**Nicotinic acid adenine dinucleotide**

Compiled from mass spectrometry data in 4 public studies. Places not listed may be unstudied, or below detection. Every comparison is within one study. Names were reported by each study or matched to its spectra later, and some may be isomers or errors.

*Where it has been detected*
  mother bulb (Corydalis yanhusuo); 1 study
  son bulb (Corydalis yanhusuo); 1 study
  fruit (Eriobotrya japonica); 1 study
  blood (Homo sapiens); 1 study
  heart (Mus musculus); 1 study
  liver (Mus musculus); 1 study

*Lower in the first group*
  white-fleshed vs orange-fleshed cultivars, in fruit flesh of loquat cultivars: 1.7-fold (n=7)
  maturity period vs expansion period, in mother bulbs of field-grown Corydalis yanhusuo: 1.6-fold (n=3)
  maturity period vs expansion period, in son bulbs of field-grown Corydalis yanhusuo: 1.8-fold (n=3)